## NDUFS6, NADH dehydrogenase [ubiquinone] iron-sulfur protein 6, mitochondrial, Sus scrofa [F1S031]

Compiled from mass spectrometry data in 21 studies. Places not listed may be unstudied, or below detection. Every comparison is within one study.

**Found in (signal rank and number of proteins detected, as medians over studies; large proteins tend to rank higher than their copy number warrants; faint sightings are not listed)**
skeletal muscle — rank 81 of 780 (1 study)
heart left ventricle — rank 150 of 2400 (2 studies, 130 to 170)
right atrium — rank 320 of 5200 (1 study)
left atrium — rank 340 of 5200 (1 study)
right ventricle — rank 400 of 5000 (1 study)
left ventricle — rank 510 of 5000 (1 study)
sperm — rank 310 of 1700 (1 study)
skeletal muscle — rank 440 of 1900 (2 studies, 400 to 470)
cerebral cortex — rank 680 of 4600 (1 study)
longissimus dorsi muscle — rank 720 of 5100 (1 study)
glomerulus — rank 410 of 1400 (1 study)
sperm — rank 470 of 1500 (2 studies, 370 to 570)
heart — rank 600 of 2400 (1 study)
proximal colon — rank 770 of 3500 (1 study)
oocytes — rank 590 of 1700 (1 study)
pancreas — rank 1200 of 6500 (2 studies, 990 to 1300)
liver — rank 1200 of 5600 (1 study)
cecum — rank 950 of 3500 (1 study)
distal colon — rank 1000 of 3200 (1 study)
jejunum — rank 1100 of 3500 (1 study)
stomach pylorus — rank 1000 of 3000 (1 study)
ileum — rank 1200 of 3300 (1 study)
caudate nucleus — rank 1700 of 5100 (1 study)
anterior pituitary cells — rank 2100 of 6400 (1 study)
pancreatic ductal organoids — rank 2400 of 8300 (1 study)
airway leukocytes — rank 1600 of 2400 (1 study)
duodenum — rank 2000 of 3500 (1 study)
lung — rank 2600 of 4600 (1 study)

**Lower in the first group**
Duchenne muscular dystrophy model (DMD exon 52 deletion) vs wild type, in skeletal muscle (tibialis cranialis) of 3.5-month-old pigs: 2.1× (n=3)